== Protein O-linked-mannose beta-1,4-N-acetylglucosaminyltransferase 2 (POMGNT2) in Sus scrofa ==

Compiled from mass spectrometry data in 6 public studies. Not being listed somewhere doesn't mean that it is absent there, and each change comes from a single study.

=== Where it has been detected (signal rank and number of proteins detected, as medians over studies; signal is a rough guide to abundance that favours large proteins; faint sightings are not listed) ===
- oocytes  #630 of 1700 (1 study)
- pituitary gland  #1600 of 6400 (1 study)
- caudate nucleus  #3000 of 5100 (1 study)
- pancreas  #3600 of 6000 (1 study)
- anterior pituitary cells  #4500 of 6400 (1 study)
- pancreatic ductal organoids  #5500 of 8300 (1 study)